# Aplf, Aprataxin and PNK-like factor, Mus musculus [Q9D842]

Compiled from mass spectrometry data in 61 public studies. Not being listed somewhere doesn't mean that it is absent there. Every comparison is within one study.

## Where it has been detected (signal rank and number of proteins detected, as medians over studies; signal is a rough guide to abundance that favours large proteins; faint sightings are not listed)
  mini-oocytes  no. 1200 of 6000 (1 study)
  astrocytes  no. 1500 of 6100 (1 study)
  spermatocytes  no. 2200 of 7000 (1 study)
  oocytes  no. 1800 of 4700 (2 studies, 1300 to 2200)
  full-grown oocytes  no. 1700 of 4200 (1 study)
  spermatogonia  no. 2300 of 5900 (2 studies)
  round spermatids  no. 2600 of 7000 (1 study)
  MII oocytes  no. 2400 of 5200 (2 studies, 2300 to 2600)
  late 1-cell embryo  no. 2500 of 5200 (2 studies, 2200 to 2700)
  late 2-cell embryo  no. 2500 of 5200 (2 studies, 2200 to 2800)
  preMegE bone marrow progenitors  no. 2800 of 4200 (1 study)
  B cells  no. 3900 of 7500 (1 study)
  anterior presomitic mesoderm  no. 4100 of 7800 (1 study)
  hepatoma cells  no. 4300 of 8600 (1 study)
  posterior presomitic mesoderm  no. 4000 of 7800 (1 study)
  preCFU-E bone marrow progenitors  no. 3100 of 4400 (1 study)
  somites  no. 4100 of 7800 (1 study)
  ovary  no. 4200 of 7900 (1 study)
  Hepa 1-6 cells  no. 4300 of 7800 (1 study)
  mIMCD3 cells  no. 3700 of 5400 (1 study)
  E0771 cells  no. 3900 of 6000 (1 study)
  liver  no. 4100 of 6400 (3 studies, 3100 to 4800)
  spleen  no. 4700 of 8600 (3 studies, 4600 to 5400)
  pancreatic cancer cells  no. 4400 of 7100 (1 study)
  CD8+ T cells  no. 4500 of 7500 (2 studies, 3600 to 5400)
  blood progenitor cells  no. 4800 of 8300 (1 study)
  mast cells  no. 4400 of 6600 (1 study)
  Th2 cells  no. 4600 of 7200 (1 study)
  forearm bone  no. 4400 of 6400 (1 study)
  CD4+ T cells  no. 4700 of 7200 (2 studies, 4500 to 4800)
  testis  no. 5100 of 8400 (3 studies, 4700 to 5100)
  embryonic stem cells  no. 4400 of 6400 (5 studies, 3300 to 5700)
  B16-F10 cells  no. 4800 of 7400 (1 study)
  microglia  no. 5100 of 8000 (2 studies, 3900 to 6300)
  ML-1 cells  no. 4800 of 7100 (1 study)
  podocytes  no. 5000 of 7400 (1 study)
  thymus  no. 5300 of 7900 (2 studies, 5300 to 5400)
  cortical neurons  no. 5600 of 8600 (1 study)
  bone marrow-derived macrophages  no. 5400 of 7800 (1 study)
  IMG microglial cells  no. 5600 of 8100 (1 study)

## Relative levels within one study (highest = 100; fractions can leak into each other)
  MII oocytes 100, late 1-cell embryo 94, late 2-cell embryo 83, 4-cell embryo 72, down to blastocyst 41
  paw skin 100

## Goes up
  mouse Ba/F3 cells expressing FLT3-ITD with the insertion in the tyrosine kinase domain | quizartinib (24 h) vs untreated | 1.6x (n=4)
  brain of C57BL/6J mice | 4 weeks vs 1 week of age | 1.9x (n=9)
  mouse embryonic fibroblasts and early iPSC colonies during reprogramming with Yamanaka factors | day 3 vs day 0 of reprogramming, wild-type | 2.1x (n=3)
  mouse embryonic fibroblasts and early iPSC colonies during reprogramming with Yamanaka factors | day 3 vs day 0 of reprogramming, CYLD-deficient | 2.8x (n=3)
  cultured mouse keratinocytes co-cultured with dermal fibroblasts | Foxn1 overexpression vs GFP control, both in normoxia | 1.7x
  cultured mouse keratinocytes co-cultured with dermal fibroblasts | Foxn1 overexpression vs GFP control, both in hypoxia | 1.7x
  livers of adult female mice after 24 h fasting | hepatocyte Tsc1 knockout with RagA GTP vs wild type | 1.5x (n=4)
  oocyte-like cells (mini-oocytes) induced in culture from mouse embryonic stem cells vs fully grown oocytes collected from ovaries of mice | 4F mini-oocytes (day 21) vs in vivo fully grown oocytes | 2x (n=3)

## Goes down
  primary B cells from mouse lymph nodes | activated vs naive | 5.7x (n=3)
  B cells purified from lymph nodes of adult C57BL/6 mice | anti-CD40 (40 h) vs naive | 1.9x (n=3)
  B cells purified from lymph nodes of adult C57BL/6 mice | anti-IgM (40 h) vs naive | 2x (n=3)
  B cells purified from lymph nodes of adult C57BL/6 mice | anti-IgM + anti-CD40 (40 h) vs naive | 3x (n=3)
  EpCAM+ colonic epithelial cells sorted from distal colon of C57BL/6 mice | wild-type C. rodentium-attached cells (6 dpi) vs uninfected | 1.4x (n=3)
  EpCAM+ colonic epithelial cells sorted from distal colon of C57BL/6 mice | CRM12 C. rodentium-attached cells (6 dpi) vs uninfected | 1.6x (n=3)
  mouse embryonic stem cells (E14TG2a) differentiated towards epiblast-like cells | 48 h of epiblast-like cell induction vs untreated | 1.6x (n=4)
  mouse embryonic stem cells (E14TG2a) differentiated towards epiblast-like cells | 72 h of epiblast-like cell induction vs untreated | 1.6x (n=4)
  ZFP143-FKBP knock-in E14 mouse embryonic stem cells | dTAG-V1 (24 h) vs DMSO | 1.8x (n=4)
  immortalized bone-marrow-derived macrophages from mice | Pam3CSK4 priming then transfected Kdo2-lipid A vs untreated | quantified only in Untreated (n=3)
  immortalized bone-marrow-derived macrophages from mice | Pam3CSK4 priming then transfected lipid IVa vs untreated | quantified only in Untreated (n=3)
  Lin-negative leukemia stem cells sorted from spleens of leukemic mice | Slc6a6 (TauT) knockout vs wild type | 1.6x (n=5)
  mouse MBEC4 brain microvascular endothelial cells | low arginine vs normal arginine medium, both with DMSO | 1.6x (n=3)
  oocytes isolated from mouse ovaries | postnatal day 5 vs day 2 | 2.4x (n=6)
  primary hepatocytes isolated from liver of adult male C57BL/6NTac mice and 2D-cultured vs liver of adult male C57BL/6NTac mice | 24 h 2D culture of primary hepatocytes vs whole liver | quantified only in Liver (n=8)
  spleen of C57BL/6J mice | 4 weeks vs 1 week of age | 1.9x (n=10)

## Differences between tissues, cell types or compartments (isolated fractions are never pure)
  mouse neural stem cells | nucleus vs whole cell input | 1.7x higher (n=4)

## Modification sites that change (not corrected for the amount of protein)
  S131 phosphorylation (Q9D842): mouse Ba/F3 pro-B cells expressing JAK2 | JAK2 V617F vs wild-type JAK2, both untreated | 1.8x lower (n=4)
  S131 phosphorylation (Q9D842): mouse Ba/F3 cells expressing FLT3-ITD with the insertion in the juxtamembrane domain | quizartinib (24 h) vs untreated | 1.9x higher (n=4)
  S131 phosphorylation (Q9D842): mouse embryonic stem cells (E14TG2a) differentiated towards epiblast-like cells | 72 h of epiblast-like cell induction vs untreated | 2.5x lower (n=4)
  S149 phosphorylation (Q9D842): mouse embryonic stem cells (E14TG2a) differentiated towards epiblast-like cells | 72 h of epiblast-like cell induction vs untreated | 2.8x lower (n=4)
  S149 phosphorylation (Q9D842): quiescent primary lung fibroblasts from mice, grown to confluence in culture | 32 °C vs 37 °C, both in 350 mOsm/l medium | 1.4x higher (n=2)
  S344 phosphorylation (Q9D842): quiescent primary lung fibroblasts from mice, grown to confluence in culture | 450 mOsm/l medium vs 350 mOsm/l control, both at 37 °C | 1.4x higher (n=2)